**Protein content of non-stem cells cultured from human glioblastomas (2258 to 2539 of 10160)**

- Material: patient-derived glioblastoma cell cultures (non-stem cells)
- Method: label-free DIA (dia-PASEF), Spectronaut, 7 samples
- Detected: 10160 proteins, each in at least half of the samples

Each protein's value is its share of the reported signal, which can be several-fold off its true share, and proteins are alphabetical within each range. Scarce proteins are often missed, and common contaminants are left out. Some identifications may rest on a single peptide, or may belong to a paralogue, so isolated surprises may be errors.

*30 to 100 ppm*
ATP-binding cassette sub-family B member 6 (ABCB6) [Q9NP58]; Apoptotic chromatin condensation inducer in the nucleus (ACIN1) [Q9UKV3]; Peroxisomal acyl-coenzyme A oxidase 1 (ACOX1) [Q15067]; Actin-like protein 6A (ACTL6A) [O96019]; Disintegrin and metalloproteinase domain-containing protein 10 (ADAM10) [O14672]; Adipose-secreted signaling protein (ADISSP) [Q9GZN8]; Arf-GAP domain and FG repeat-containing protein 1 (AGFG1) [P52594]; Adenylate kinase 2, mitochondrial (AK2) [P54819]; Adenylate kinase 4, mitochondrial (AK4) [P27144]; A-kinase anchor protein 13 (AKAP13) [Q12802]; RAC-gamma serine/threonine-protein kinase (AKT3) [Q9Y243]; Retinal dehydrogenase 2 (ALDH1A2) [O94788]; Mitochondrial 10-formyltetrahydrofolate dehydrogenase (ALDH1L2) [Q3SY69]; Delta-1-pyrroline-5-carboxylate dehydrogenase, mitochondrial (ALDH4A1) [P30038]; Dol-P-Man:Man(5)GlcNAc(2)-PP-Dol alpha-1,3-mannosyltransferase (ALG3) [Q92685]; Alpha-protein kinase 2 (ALPK2) [Q86TB3]; AMP deaminase 3 (AMPD3) [Q01432]; Anaphase-promoting complex subunit 7 (ANAPC7) [Q9UJX3]; Annexin A3 (ANXA3) [P12429]; MICOS complex subunit MIC26 (APOO) [Q9BUR5]; Amyloid-beta precursor protein (APP) [P05067]; Serine/threonine-protein kinase A-Raf (ARAF) [P10398]; Rho GTPase-activating protein 18 (ARHGAP18) [Q8N392]; E3 ubiquitin-protein ligase ARIH1 (ARIH1) [Q9Y4X5].
ADP-ribosylation factor-like protein 1 (ARL1) [P40616]; Activating signal cointegrator 1 complex subunit 3 (ASCC3) [Q8N3C0]; Cysteine protease ATG4B (ATG4B) [Q9Y4P1]; ATP synthase F(1) complex subunit epsilon, mitochondrial (ATP5F1E/ATP5F1EP2) [P56381]; Ataxin-2 (ATXN2) [Q99700]; BRISC and BRCA1-A complex member 2 (BABAM2) [Q9NXR7]; Flavin reductase (NADPH) (BLVRB) [P30043]; BLOC-1-related complex subunit 5 (BORCS5) [Q969J3]; Golgi-resident adenosine 3',5'-bisphosphate 3'-phosphatase (BPNT2) [Q9NX62]; BRO1 domain-containing protein BROX (BROX) [Q5VW32]; Protein C10 (C12orf57) [Q99622]; Adenylyl cyclase-associated protein 2 (CAP2) [P40123]; Cell division cycle and apoptosis regulator protein 1 (CCAR1) [Q8IX12]; Coiled-coil domain-containing protein 124 (CCDC124) [Q96CT7]; Coiled-coil domain-containing protein 43 (CCDC43) [Q96MW1]; Coiled-coil domain-containing protein 93 (CCDC93) [Q567U6]; CD2 antigen cytoplasmic tail-binding protein 2 (CD2BP2) [O95400]; Cell division cycle protein 23 homolog (CDC23) [Q9UJX2]; Serine/threonine-protein kinase MRCK beta (CDC42BPB) [Q9Y5S2]; Cell division cycle 5-like protein (CDC5L) [Q99459]; Choline/ethanolaminephosphotransferase 1 (CEPT1) [Q9Y6K0]; Chromodomain-helicase-DNA-binding protein 3 (CHD3) [Q12873]; Probable cytosolic iron-sulfur protein assembly protein CIAO1 (CIAO1) [O76071]; COMM domain-containing protein 10 (COMMD10) [Q9Y6G5].
Coatomer subunit zeta-2 (COPZ2) [Q9P299]; Cytochrome c oxidase subunit 7C, mitochondrial (COX7C) [P15954]; Carboxypeptidase D (CPD) [O75976]; Quinone oxidoreductase-like protein 1 (CRYZL1) [O95825]; CBP80/20-dependent translation initiation factor (CTIF) [O43310]; CTTNBP2 N-terminal-like protein (CTTNBP2NL) [Q9P2B4]; Serine/threonine-protein kinase DCLK1 (DCLK1) [O15075]; dCTP pyrophosphatase 1 (DCTPP1) [Q9H773]; ATP-dependent RNA helicase DHX30 (DHX30) [Q7L2E3]; Distal membrane-arm assembly complex protein 1 (DMAC1) [Q96GE9]; Dynein axonemal assembly factor 5 (DNAAF5) [Q86Y56]; DnaJ homolog subfamily A member 3, mitochondrial (DNAJA3) [Q96EY1]; DnaJ homolog subfamily B member 6 (DNAJB6) [O75190]; Dolichol-phosphate mannosyltransferase subunit 3 (DPM3) [Q9P2X0]; Dipeptidyl peptidase 2 (DPP7) [Q9UHL4]; Dynein light chain Tctex-type 3 (DYNLT3) [P51808]; Endothelial differentiation-related factor 1 (EDF1) [O60869]; Protein EFR3 homolog B (EFR3B) [Q9Y2G0]; Eukaryotic translation initiation factor 2D (EIF2D) [P41214]; Eukaryotic translation initiation factor 4 gamma 3 (EIF4G3) [O43432]; Very long chain fatty acid elongase 1 (ELOVL1) [Q9BW60]; Glutamyl aminopeptidase (ENPEP) [Q07075]; Ectonucleotide pyrophosphatase/phosphodiesterase family member 1 (ENPP1) [P22413]; Exocyst complex component 3 (EXOC3) [O60645].
Exosome complex component RRP41 (EXOSC4) [Q9NPD3]; Fatty acid-binding protein, heart (FABP3) [P05413]; Oxaloacetate tautomerase FAHD1, mitochondrial (FAHD1) [Q6P587]; Protein FAM50A (FAM50A) [Q14320]; Focadhesin (FOCAD) [Q5VW36]; Alpha-ketoglutarate-dependent dioxygenase FTO (FTO) [Q9C0B1]; RNA-binding protein FXR2 (FXR2) [P51116]; UDP-glucose 4-epimerase (GALE) [Q14376]; Golgi to ER traffic protein 4 homolog (GET4) [Q7L5D6]; Glutathione hydrolase 1 proenzyme (GGT1) [P19440]; ARF GTPase-activating protein GIT1 (GIT1) [Q9Y2X7]; GMP reductase 2 (GMPR2) [Q9P2T1]; Bifunctional UDP-N-acetylglucosamine 2-epimerase/N-acetylmannosamine kinase (GNE) [Q9Y223]; Guanine nucleotide-binding protein-like 1 (GNL1) [P36915]; Glucosamine-6-phosphate deaminase 2 (GNPDA2) [Q8TDQ7]; Golgi integral membrane protein 4 (GOLIM4) [O00461]; Eukaryotic peptide chain release factor GTP-binding subunit ERF3B (GSPT2) [Q8IYD1]; Glutathione S-transferase theta-2 (GSTT2/GSTT2B) [P0CG29]; Transcription initiation factor IIA subunit 1 (GTF2A1) [P52655]; General transcription factor IIF subunit 1 (GTF2F1) [P35269]; Hyaluronan and proteoglycan link protein 1 (HAPLN1) [P10915]; Histone acetyltransferase type B catalytic subunit (HAT1) [O14929]; E3 ubiquitin-protein ligase HECTD1 (HECTD1) [Q9ULT8]; Huntingtin-interacting protein 1 (HIP1) [O00291].
HLA class II histocompatibility antigen, DR alpha chain (HLA-DRA) [P01903]; Heat shock 70 kDa protein 14 (HSPA14) [Q0VDF9]; Putative hydroxypyruvate isomerase (HYI) [Q5T013]; Inhibitor of Bruton tyrosine kinase (IBTK) [Q9P2D0]; Isocitrate dehydrogenase [NAD] subunit gamma, mitochondrial (IDH3G) [P51553]; Interferon-induced 35 kDa protein (IFI35) [P80217]; Interferon-induced protein with tetratricopeptide repeats 5 (IFIT5) [Q13325]; Intraflagellar transport protein 25 homolog (IFT25) [Q9Y547]; Probable E3 ubiquitin-protein ligase IRF2BPL (IRF2BPL) [Q9H1B7]; Interferon regulatory factor 9 (IRF9) [Q00978]; Immunoglobulin superfamily containing leucine-rich repeat protein (ISLR) [O14498]; Integrin beta-5 (ITGB5) [P18084]; Protein jagged-1 (JAG1) [P78504]; Jupiter microtubule associated homolog 1 (JPT1) [Q9UK76]; Kinesin-like protein KIF2A (KIF2A) [O00139]; LanC-like protein 2 (LANCL2) [Q9NS86]; Lipid droplet-associated hydrolase (LDAH) [Q9H6V9]; LIM and senescent cell antigen-like-containing domain protein 1 (LIMS1) [P48059]; Lysyl oxidase homolog 2 (LOXL2) [Q9Y4K0]; Lysophosphatidylcholine acyltransferase 1 (LPCAT1) [Q8NF37]; Lysophosphatidylcholine acyltransferase 2 (LPCAT2) [Q7L5N7]; Large subunit GTPase 1 homolog (LSG1) [Q9H089]; U6 snRNA-associated Sm-like protein LSm1 (LSM1) [O15116]; m-AAA protease-interacting protein 1, mitochondrial (MAIP1) [Q8WWC4].
Lysosomal alpha-mannosidase (MAN2B1) [O00754]; DNA replication licensing factor MCM6 (MCM6) [Q14566]; MICAL-like protein 1 (MICALL1) [Q8N3F8]; Migration and invasion enhancer 1 (MIEN1) [Q9BRT3]; Multiple inositol polyphosphate phosphatase 1 (MINPP1) [Q9UNW1]; Methylmalonyl-CoA mutase, mitochondrial (MMUT) [P22033]; Protein MON2 homolog (MON2) [Q7Z3U7]; Double-strand break repair protein MRE11 (MRE11) [P49959]; Large ribosomal subunit protein mL49 (MRPL49) [Q13405]; Large ribosomal subunit protein mL62 (MRPL58) [Q14197]; Cytochrome c oxidase subunit 1 (MT-CO1) [P00395]; Mitochondrial ribosome-associated GTPase 1 (MTG1) [Q9BT17]; MYG1 exonuclease (MYG1) [Q9HB07]; N-alpha-acetyltransferase 50 (NAA50) [Q9GZZ1]; Neuron navigator 1 (NAV1) [Q8NEY1]; Nuclear distribution protein nudE homolog 1 (NDE1) [Q9NXR1]; Protein NDRG3 (NDRG3) [Q9UGV2]; NADH dehydrogenase [ubiquinone] 1 alpha subcomplex assembly factor 3 (NDUFAF3) [Q9BU61]; NADH dehydrogenase [ubiquinone] iron-sulfur protein 5 (NDUFS5) [O43920]; NADH dehydrogenase [ubiquinone] iron-sulfur protein 8, mitochondrial (NDUFS8) [O00217]; Negative elongation factor C/D (NELFCD) [Q8IXH7]; Sialidase-1 (NEU1) [Q99519]; Neurofibromin (NF1) [P21359]; Nuclear factor NF-kappa-B p105 subunit (NFKB1) [P19838].
Deaminated glutathione amidase (NIT1) [Q86X76]; NLR family member X1 (NLRX1) [Q86UT6]; N-myc-interactor (NMI) [Q13287]; Sterol-4-alpha-carboxylate 3-dehydrogenase, decarboxylating (NSDHL) [Q15738]; Nuclear mitotic apparatus protein 1 (NUMA1) [Q14980]; Nuclear pore complex protein Nup155 (NUP155) [O75694]; Nuclear pore complex protein Nup85 (NUP85) [Q9BW27]; Nucleoredoxin (NXN) [Q6DKJ4]; Protein OS-9 (OS9) [Q13438]; Oxysterol-binding protein-related protein 10 (OSBPL10) [Q9BXB5]; Oxysterol-binding protein-related protein 11 (OSBPL11) [Q9BXB4]; Osteopetrosis-associated transmembrane protein 1 (OSTM1) [Q86WC4]; Oxidation resistance protein 1 (OXR1) [Q8N573]; Polyadenylate-binding protein 2 (PABPN1) [Q86U42]; RNA polymerase II-associated factor 1 homolog (PAF1) [Q8N7H5]; Paralemmin-1 (PALM) [O75781]; Bifunctional 3'-phosphoadenosine 5'-phosphosulfate synthase 1 (PAPSS1) [O43252]; Protein mono-ADP-ribosyltransferase PARP4 (PARP4) [Q9UKK3]; Pyruvate carboxylase, mitochondrial (PC) [P11498]; Ethanolamine-phosphate cytidylyltransferase (PCYT2) [Q99447]; Pyruvate dehydrogenase protein X component, mitochondrial (PDHX) [O00330]; Peroxisomal biogenesis factor 19 (PEX19) [P40855]; Prefoldin subunit 2 (PFDN2) [Q9UHV9]; Pyruvate kinase PKLR (PKLR) [P30613].
1-phosphatidylinositol 4,5-bisphosphate phosphodiesterase delta-1 (PLCD1) [P51178]; Pyridoxal phosphate homeostasis protein (PLPBP) [O94903]; Mitochondrial-processing peptidase subunit beta (PMPCB) [O75439]; Phosphomevalonate kinase (PMVK) [Q15126]; Inorganic pyrophosphatase 2, mitochondrial (PPA2) [Q9H2U2]; Peptidyl-prolyl cis-trans isomerase E (PPIE) [Q9UNP9]; Protein phosphatase 1B (PPM1B) [O75688]; Serine/threonine-protein phosphatase PP1-gamma catalytic subunit (PPP1CC) [P36873]; Calcineurin subunit B type 1 (PPP3R1) [P63098]; Serine/threonine-protein phosphatase 4 regulatory subunit 4 (PPP4R4) [Q6NUP7]; Serine/threonine-protein phosphatase 6 regulatory subunit 1 (PPP6R1) [Q9UPN7]; 5'-AMP-activated protein kinase catalytic subunit alpha-2 (PRKAA2) [P54646]; 5'-AMP-activated protein kinase subunit gamma-1 (PRKAG1) [P54619]; Protein kinase C beta type (PRKCB) [P05771]; Interferon-inducible double-stranded RNA-dependent protein kinase activator A (PRKRA) [O75569]; Serine/threonine-protein kinase PRP4 homolog (PRP4K) [Q13523]; U4/U6 small nuclear ribonucleoprotein Prp4 (PRPF4) [O43172]; Pre-mRNA-processing factor 6 (PRPF6) [O94906]; Gamma-secretase subunit PEN-2 (PSENEN) [Q9NZ42]; Proteasome subunit beta type-5 (PSMB5) [P28074]; Polypyrimidine tract-binding protein 2 (PTBP2) [Q9UKA9]; Prostaglandin F2 receptor negative regulator (PTGFRN) [Q9P2B2]; Peroxidasin homolog (PXDN) [Q92626]; Partner of Y14 and mago (PYM1) [Q9BRP8].
Queuine tRNA-ribosyltransferase catalytic subunit 1 (QTRT1) [Q9BXR0]; E3 ubiquitin-protein ligase RAD18 (RAD18) [Q9NS91]; DNA repair protein RAD50 (RAD50) [Q92878]; Ras-related protein Ral-B (RALB) [P11234]; Ran-binding protein 3 (RANBP3) [Q9H6Z4]; RNA-binding protein 3 (RBM3) [P98179]; ATP-dependent DNA helicase Q1 (RECQL) [P46063]; RanBP2-like and GRIP domain-containing protein 3 (RGPD3) [A6NKT7]; Chaperone Ric-8A (RIC8A) [Q9NPQ8]; RILP-like protein 1 (RILPL1) [Q5EBL4]; Receptor-interacting serine/threonine-protein kinase 1 (RIPK1) [Q13546]; E3 ubiquitin-protein ligase RNF126 (RNF126) [Q9BV68]; Small ribosomal subunit protein eS26 (RPS26) [P62854]; Ras-related GTP-binding protein D (RRAGD) [Q9NQL2]; Reticulon-1 (RTN1) [Q16799]; Sacsin (SACS) [Q9NZJ4]; Scaffold attachment factor B1 (SAFB) [Q15424]; Scaffold attachment factor B2 (SAFB2) [Q14151]; NAD(+) hydrolase SARM1 (SARM1) [Q6SZW1]; Myotubularin-related protein 5 (SBF1) [O95248]; Methanethiol oxidase (SELENBP1) [Q13228]; Serine incorporator 1 (SERINC1) [Q9NRX5]; Actin-histidine N-methyltransferase (SETD3) [Q86TU7]; Histone-lysine N-methyltransferase SETD7 (SETD7) [Q8WTS6].
Adenosine 3'-phospho 5'-phosphosulfate transporter 1 (SLC35B2) [Q8TB61]; Sodium-coupled neutral amino acid symporter 2 (SLC38A2) [Q96QD8]; High affinity cationic amino acid transporter 1 (SLC7A1) [P30825]; SWI/SNF-related matrix-associated actin-dependent regulator of chromatin subfamily A member 2 (SMARCA2) [P51531]; SWI/SNF complex subunit SMARCC1 (SMARCC1) [Q92922]; U2 small nuclear ribonucleoprotein A' (SNRPA1) [P09661]; Beta-1-syntrophin (SNTB1) [Q13884]; Sorting nexin-4 (SNX4) [O95219]; Serine racemase (SRR) [Q9GZT4]; Single-stranded DNA-binding protein, mitochondrial (SSBP1) [Q04837]; Syntaxin-5 (STX5) [Q13190]; Syntaxin-binding protein 1 (STXBP1) [P61764]; Formylglycine-generating enzyme (SUMF1) [Q8NBK3]; Transcription elongation factor SPT5 (SUPT5H) [O00267]; Synaptogyrin-1 (SYNGR1) [O43759]; Threonine--tRNA ligase 2, cytoplasmic (TARS3) [A2RTX5]; Transducin beta-like protein 2 (TBL2) [Q9Y4P3]; TRPM8 channel-associated factor 1 (TCAF1) [Q9Y4C2]; Testis-expressed protein 264 (TEX264) [Q9Y6I9]; Protein-glutamine gamma-glutamyltransferase 2 (TGM2) [P21980]; Trans-Golgi network integral membrane protein 2 (TGOLN2) [O43493]; Protein THEM6 (THEM6) [Q8WUY1]; Metalloproteinase inhibitor 1 (TIMP1) [P01033]; Transmembrane protein 104 (TMEM104) [Q8NE00].
Protein kish-A (TMEM167A) [Q8TBQ9]; Transmembrane protein 205 (TMEM205) [Q6UW68]; Transmembrane protein 263 (TMEM263) [Q8WUH6]; Sigma intracellular receptor 2 (TMEM97) [Q5BJF2]; Thioredoxin-related transmembrane protein 2 (TMX2) [Q9Y320]; Thioredoxin-related transmembrane protein 4 (TMX4) [Q9H1E5]; BTB/POZ domain-containing adapter for CUL3-mediated RhoA degradation protein 2 (TNFAIP1) [Q13829]; Torsin-1A (TOR1A) [O14656]; Quinone oxidoreductase PIG3 (TP53I3) [Q53FA7]; Trafficking protein particle complex subunit 13 (TRAPPC13) [A5PLN9]; Trafficking protein particle complex subunit 4 (TRAPPC4) [Q9Y296]; Tripartite motif-containing protein 5 (TRIM5) [Q9C035]; Thyroid receptor-interacting protein 11 (TRIP11) [Q15643]; tRNA methyltransferase 10 homolog C (TRMT10C) [Q7L0Y3]; Elongation factor Ts, mitochondrial (TSFM) [P43897]; Tumor susceptibility gene 101 protein (TSG101) [Q99816]; Tetraspanin-3 (TSPAN3) [O60637]; Thioredoxin, mitochondrial (TXN2) [Q99757]; Ubiquitin-conjugating enzyme E2 E2 (UBE2E2) [Q96LR5]; Ubiquitin-protein ligase E3C (UBE3C) [Q15386]; Ubiquitin conjugation factor E4 A (UBE4A) [Q14139]; Ubiquitin domain-containing protein UBFD1 (UBFD1) [O14562]; Ubiquitin carboxyl-terminal hydrolase isozyme L5 (UCHL5) [Q9Y5K5]; Ubiquitin carboxyl-terminal hydrolase 10 (USP10) [Q14694].
Vesicle-associated membrane protein 2 (VAMP2) [P63027]; Vesicle-associated membrane protein 5 (VAMP5) [O95183]; Vasorin (VASN) [Q6EMK4]; Vacuolar protein sorting-associated protein 11 homolog (VPS11) [Q9H270]; Intermembrane lipid transfer protein VPS13C (VPS13C) [Q709C8]; Vacuolar protein sorting-associated protein 18 homolog (VPS18) [Q9P253]; Vacuolar protein sorting-associated protein 28 homolog (VPS28) [Q9UK41]; Vacuolar protein sorting-associated protein 41 homolog (VPS41) [P49754]; Vacuolar protein sorting-associated protein 4A (VPS4A) [Q9UN37]; Vacuolar protein sorting-associated protein 4B (VPS4B) [O75351]; Visinin-like protein 1 (VSNL1) [P62760]; Actin nucleation-promoting factor WASL (WASL) [O00401]; Wolframin (WFS1) [O76024]; Exportin-7 (XPO7) [Q9UIA9]; Protein YIPF6 (YIPF6) [Q96EC8]; Threonylcarbamoyl-AMP synthase (YRDC) [Q86U90]; YTH domain-containing family protein 2 (YTHDF2) [Q9Y5A9]; Centromere/kinetochore protein zw10 homolog (ZW10) [O43264].